Title: Proteome of uninduced EW-22 human Ewing sarcoma cells carrying an inducible EWSR1-FLI1 shRNA [1-284 of 5117]

EW-22 is a human Ewing sarcoma cell line driven by the EWSR1-FLI1 fusion. It was engineered with an shRNA against the fusion that is expressed only when doxycycline is added. Without doxycycline, as here, the cells keep their fusion-driven gene program.

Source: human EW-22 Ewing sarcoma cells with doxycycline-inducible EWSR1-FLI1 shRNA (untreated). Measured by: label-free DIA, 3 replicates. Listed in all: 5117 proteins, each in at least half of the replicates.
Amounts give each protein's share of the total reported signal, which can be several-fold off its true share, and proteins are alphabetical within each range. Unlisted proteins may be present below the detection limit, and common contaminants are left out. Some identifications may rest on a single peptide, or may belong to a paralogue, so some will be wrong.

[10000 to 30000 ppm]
Alpha-enolase (ENO1); Filamin-A (FLNA); Glyceraldehyde-3-phosphate dehydrogenase (GAPDH); Histone H4 (H4C1); Heat shock cognate 71 kDa protein (HSPA8); Pyruvate kinase PKM (PKM).

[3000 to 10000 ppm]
ATP-binding cassette sub-family F member 1 (ABCF1); Beta-actin-like protein 2 (ACTBL2); Fructose-bisphosphate aldolase A (ALDOA); ATP synthase F(1) complex subunit beta, mitochondrial (ATP5F1B); Calreticulin (CALR); Calpain-1 catalytic subunit (CAPN1); T-complex protein 1 subunit gamma (CCT3); ATP-dependent RNA helicase A (DHX9); Dihydropyrimidinase-related protein 2 (DPYSL2).
Cytoplasmic dynein 1 heavy chain 1 (DYNC1H1); Elongation factor 1-gamma (EEF1G); Elongation factor 2 (EEF2); Fatty acid synthase (FASN); Glutathione S-transferase P (GSTP1); Heterogeneous nuclear ribonucleoproteins A2/B1 (HNRNPA2B1); Heterogeneous nuclear ribonucleoprotein K (HNRNPK); Heterogeneous nuclear ribonucleoprotein U (HNRNPU); Heat shock protein HSP 90-alpha (HSP90AA1).
Heat shock protein HSP 90-beta (HSP90AB1); Endoplasmin (HSP90B1); Endoplasmic reticulum chaperone BiP (HSPA5); 60 kDa heat shock protein, mitochondrial (HSPD1); L-lactate dehydrogenase B chain (LDHB); Myosin-9 (MYH9); Nucleolin (NCL); Nucleophosmin (NPM1); Protein disulfide-isomerase A3 (PDIA3).
Phosphoglycerate kinase 1 (PGK1); Peptidyl-prolyl cis-trans isomerase A (PPIA); Peroxiredoxin-1 (PRDX1); DNA-dependent protein kinase catalytic subunit (PRKDC); Transketolase (TKT); Tubulin beta chain (TUBB); Ubiquitin-like modifier-activating enzyme 1 (UBA1); Transitional endoplasmic reticulum ATPase (VCP); Vimentin (VIM).
Y-box-binding protein 1 (YBX1).

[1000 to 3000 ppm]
Alanine--tRNA ligase, cytoplasmic (AARS1); Alpha-actinin-4 (ACTN4); Glycogen debranching enzyme (AGL); Adenosylhomocysteinase (AHCY); Neuroblast differentiation-associated protein AHNAK (AHNAK); Annexin A1 (ANXA1); Annexin A2 (ANXA2); Annexin A5 (ANXA5); Annexin A6 (ANXA6); AP-2 complex subunit alpha-1 (AP2A1); Bifunctional purine biosynthesis protein ATIC (ATIC); ATP synthase F(1) complex subunit alpha, mitochondrial (ATP5F1A); Multifunctional protein CAD (CAD); Cullin-associated NEDD8-dissociated protein 1 (CAND1); Calnexin (CANX); T-complex protein 1 subunit beta (CCT2); T-complex protein 1 subunit delta (CCT4); T-complex protein 1 subunit epsilon (CCT5); T-complex protein 1 subunit eta (CCT7).
T-complex protein 1 subunit theta (CCT8); CD2 antigen cytoplasmic tail-binding protein 2 (CD2BP2); CD99 antigen (CD99); Cofilin-1 (CFL1); Charged multivesicular body protein 4a (CHMP4A); Chloride intracellular channel protein 4 (CLIC4); Clathrin heavy chain 1 (CLTC); Collagen alpha-1(V) chain (COL5A1); Exportin-2 (CSE1L); Nucleolar RNA helicase 2 (DDX21); Dynein axonemal heavy chain 8 (DNAH8); Dihydropyrimidinase-related protein 5 (DPYSL5); Elongation factor 1-delta (EEF1D); Eukaryotic translation initiation factor 3 subunit A (EIF3A); Eukaryotic initiation factor 4A-I (EIF4A1); Eukaryotic translation initiation factor 4 gamma 1 (EIF4G1); Band 4.1-like protein 2 (EPB41L2); Bifunctional glutamate/proline--tRNA ligase (EPRS1); Exocyst complex component 1 (EXOC1).
Exosome complex component RRP40 (EXOSC3); Fumarate hydratase, mitochondrial (FH); Peptidyl-prolyl cis-trans isomerase FKBP4 (FKBP4); Filamin-B (FLNB); Fascin (FSCN1); Far upstream element-binding protein 1 (FUBP1); Neutral alpha-glucosidase AB (GANAB); Rab GDP dissociation inhibitor beta (GDI2); Histone H1.5 (H1-5); Heterogeneous nuclear ribonucleoproteins C1/C2 (HNRNPC); Heterogeneous nuclear ribonucleoprotein D0 (HNRNPD); Heterogeneous nuclear ribonucleoprotein L (HNRNPL); Heterogeneous nuclear ribonucleoprotein M (HNRNPM); Heterogeneous nuclear ribonucleoprotein R (HNRNPR); Heat shock 70 kDa protein 4 (HSPA4); Stress-70 protein, mitochondrial (HSPA9); Heat shock protein 105 kDa (HSPH1); E3 ubiquitin-protein ligase HUWE1 (HUWE1); Isoleucine--tRNA ligase, cytoplasmic (IARS1).
Interleukin enhancer-binding factor 2 (ILF2); Interleukin enhancer-binding factor 3 (ILF3); Importin-5 (IPO5); Ras GTPase-activating-like protein IQGAP1 (IQGAP1); Integrin alpha-6 (ITGA6); Importin subunit beta-1 (KPNB1); L-lactate dehydrogenase A chain (LDHA); Leucine-rich PPR motif-containing protein, mitochondrial (LRPPRC); Microtubule-associated protein 4 (MAP4); MARCKS-related protein (MARCKSL1); Matrin-3 (MATR3); Malate dehydrogenase, mitochondrial (MDH2); Mediator of RNA polymerase II transcription subunit 14 (MED14); Multiple inositol polyphosphate phosphatase 1 (MINPP1); Moesin (MSN); C-1-tetrahydrofolate synthase, cytoplasmic (MTHFD1); Myosin-10 (MYH10); Nuclear autoantigenic sperm protein (NASP); Non-POU domain-containing octamer-binding protein (NONO).
Protein disulfide-isomerase (P4HB); Poly [ADP-ribose] polymerase 1 (PARP1); Poly(rC)-binding protein 2 (PCBP2); Proliferating cell nuclear antigen (PCNA); Protein disulfide-isomerase A4 (PDIA4); Protein disulfide-isomerase A6 (PDIA6); Phosphatidylethanolamine-binding protein 1 (PEBP1); Profilin-1 (PFN1); 6-phosphogluconate dehydrogenase, decarboxylating (PGD); D-3-phosphoglycerate dehydrogenase (PHGDH); Phosphoinositide 3-kinase adapter protein 1 (PIK3AP1); POTE ankyrin domain family member I (POTEI); Inorganic pyrophosphatase (PPA1); Peptidyl-prolyl cis-trans isomerase B (PPIB); Peroxiredoxin-2 (PRDX2); Peroxiredoxin-6 (PRDX6); Glucosidase 2 subunit beta (PRKCSH); Pre-mRNA-processing-splicing factor 8 (PRPF8); Polypyrimidine tract-binding protein 1 (PTBP1).
Glutamine--tRNA ligase (QARS1); Small ribosomal subunit protein RACK1 (RACK1); GTP-binding nuclear protein Ran (RAN); E3 ubiquitin-protein ligase RNF213 (RNF213); Large ribosomal subunit protein uL11 (RPL12); Large ribosomal subunit protein eL13 (RPL13); Large ribosomal subunit protein eL18 (RPL18); Large ribosomal subunit protein eL22 (RPL22); Large ribosomal subunit protein uL14 (RPL23); Large ribosomal subunit protein uL3 (RPL3); Large ribosomal subunit protein uL4 (RPL4); Large ribosomal subunit protein uL18 (RPL5); Large ribosomal subunit protein eL6 (RPL6); Large ribosomal subunit protein uL30 (RPL7); Large ribosomal subunit protein eL8 (RPL7A); Large ribosomal subunit protein uL2 (RPL8); Large ribosomal subunit protein uL6 (RPL9); Small ribosomal subunit protein uS11 (RPS14); Small ribosomal subunit protein eS17 (RPS17).
Small ribosomal subunit protein uS13 (RPS18); Small ribosomal subunit protein uS5 (RPS2); Small ribosomal subunit protein uS3 (RPS3); Small ribosomal subunit protein eS1 (RPS3A); Small ribosomal subunit protein eS4, X isoform (RPS4X); Small ribosomal subunit protein uS7 (RPS5); Small ribosomal subunit protein eS8 (RPS8); Small ribosomal subunit protein uS2 (RPSA); Septin-10 (SEPTIN10); SERPINE1 mRNA-binding protein 1 (SERBP1); Serpin H1 (SERPINH1); Splicing factor, proline- and glutamine-rich (SFPQ); Structural maintenance of chromosomes protein 3 (SMC3); Staphylococcal nuclease domain-containing protein 1 (SND1); U5 small nuclear ribonucleoprotein 200 kDa helicase (SNRNP200); Spectrin alpha chain, non-erythrocytic 1 (SPTAN1); Spectrin beta chain, non-erythrocytic 1 (SPTBN1); Signal recognition particle subunit SRP68 (SRP68); Stress-induced-phosphoprotein 1 (STIP1).
T-complex protein 1 subunit alpha (TCP1); Talin-1 (TLN1); Triosephosphate isomerase (TPI1); Heat shock protein 75 kDa, mitochondrial (TRAP1); Transcription intermediary factor 1-beta (TRIM28); Tubulin beta-2A chain (TUBB2A); Tubulin beta-3 chain (TUBB3); Elongation factor Tu, mitochondrial (TUFM); Ubiquitin-conjugating enzyme E2 L3 (UBE2L3); Vinculin (VCL); Non-selective voltage-gated ion channel VDAC1 (VDAC1); X-ray repair cross-complementing protein 5 (XRCC5); X-ray repair cross-complementing protein 6 (XRCC6); 14-3-3 protein epsilon (YWHAE); 14-3-3 protein zeta/delta (YWHAZ).

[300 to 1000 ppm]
ATP-citrate synthase (ACLY); Cytosolic acyl coenzyme A thioester hydrolase (ACOT7); DNA repair nuclease/redox regulator APEX1 (APEX1); Adenylyl cyclase-associated protein 1 (CAP1); F-actin-capping protein subunit alpha-1 (CAPZA1); F-actin-capping protein subunit beta (CAPZB); Cell cycle and apoptosis regulator protein 2 (CCAR2); T-complex protein 1 subunit zeta (CCT6A); Ceramide transfer protein (CERT1); Creatine kinase B-type (CKB); Cysteine-rich protein 2 (CRIP2); Citrate synthase, mitochondrial (CS); CTP synthase 1 (CTPS1); Cathepsin D (CTSD); Drebrin (DBN1); Probable ATP-dependent RNA helicase DDX17 (DDX17); Probable ATP-dependent RNA helicase DDX5 (DDX5); ATP-dependent RNA helicase DHX15 (DHX15); Elongation factor 1-alpha 1 (EEF1A1); Eukaryotic translation initiation factor 3 subunit B (EIF3B); Gamma-enolase (ENO2); Filamin-C (FLNC); Fibronectin type-III domain-containing protein 3A (FNDC3A); Ras GTPase-activating protein-binding protein 1 (G3BP1).
Glucose-6-phosphate 1-dehydrogenase (G6PD); GMP synthase [glutamine-hydrolyzing] (GMPS); Aspartate aminotransferase, mitochondrial (GOT2); Hepatoma-derived growth factor (HDGF); Heterogeneous nuclear ribonucleoprotein A1 (HNRNPA1); 3-hydroxyacyl-CoA dehydrogenase type-2 (HSD17B10); Putative heat shock protein HSP 90-beta 4 (HSP90AB4P); Hypoxia up-regulated protein 1 (HYOU1); Isocitrate dehydrogenase [NADP], mitochondrial (IDH2); Insulin-like growth factor 2 mRNA-binding protein 1 (IGF2BP1); Far upstream element-binding protein 2 (KHSRP); Lysosomal cobalamin transport escort protein LMBD1 (LMBRD1); Leukotriene A-4 hydrolase (LTA4H); Microtubule-associated protein RP/EB family member 1 (MAPRE1); Myristoylated alanine-rich C-kinase substrate (MARCKS); DNA replication licensing factor MCM3 (MCM3); Asparagine--tRNA ligase, cytoplasmic (NARS1); Nestin (NES); Nuclear migration protein nudC (NUDC); Deubiquitinase OTUD6B (OTUD6B); Proliferation-associated protein 2G4 (PA2G4); Parkinson disease protein 7 (PARK7); Poly(rC)-binding protein 1 (PCBP1); ATP-dependent 6-phosphofructokinase, platelet type (PFKP).
Prohibitin 1 (PHB1); Prohibitin-2 (PHB2); Plectin (PLEC); Serine/threonine-protein phosphatase 2A 65 kDa regulatory subunit A alpha isoform (PPP2R1A); Thioredoxin-dependent peroxide reductase, mitochondrial (PRDX3); Pre-mRNA-processing factor 19 (PRPF19); Protein RCC2 (RCC2); Ribonuclease inhibitor (RNH1); Large ribosomal subunit protein uL1 (RPL10A); Large ribosomal subunit protein uL5 (RPL11); Large ribosomal subunit protein eL14 (RPL14); Large ribosomal subunit protein eL15 (RPL15); Large ribosomal subunit protein uL22 (RPL17); Large ribosomal subunit protein uL23 (RPL23A); Large ribosomal subunit protein eL27 (RPL27); Large ribosomal subunit protein uL15 (RPL27A); Large ribosomal subunit protein eL30 (RPL30); Dolichyl-diphosphooligosaccharide--protein glycosyltransferase subunit 1 (RPN1); Small ribosomal subunit protein uS15 (RPS13); Small ribosomal subunit protein uS19 (RPS15); Small ribosomal subunit protein uS8 (RPS15A); Small ribosomal subunit protein eS19 (RPS19); Small ribosomal subunit protein uS12 (RPS23); Small ribosomal subunit protein eS6 (RPS6).
Small ribosomal subunit protein eS7 (RPS7); Small ribosomal subunit protein uS4 (RPS9); Ribosome-binding protein 1 (RRBP1); Protein SET (SET); Splicing factor 3B subunit 1 (SF3B1); Splicing factor 3B subunit 3 (SF3B3); Spectrin alpha chain, erythrocytic 1 (SPTA1); Serine/arginine-rich splicing factor 1 (SRSF1); Lupus La protein (SSB); FACT complex subunit SPT16 (SUPT16H); Heterogeneous nuclear ribonucleoprotein Q (SYNCRIP); Transducin beta-like protein 3 (TBL3); Tubulin alpha-1C chain (TUBA1C); Splicing factor U2AF 65 kDa subunit (U2AF2); Ubiquitin carboxyl-terminal hydrolase isozyme L1 (UCHL1); Valine--tRNA ligase (VARS1); Non-selective voltage-gated ion channel VDAC2 (VDAC2); Exportin-1 (XPO1); 14-3-3 protein beta/alpha (YWHAB); 14-3-3 protein gamma (YWHAG); 14-3-3 protein theta (YWHAQ).

Alpha-enolase leads, and glycolytic enzymes (GAPDH, PKM, PGK1, ALDOA) and the ubiquitin-activating enzyme UBA1 are prominent. The serine-synthesis enzyme PHGDH is among the most abundant proteins, consistent with the high serine biosynthesis often reported in Ewing sarcoma.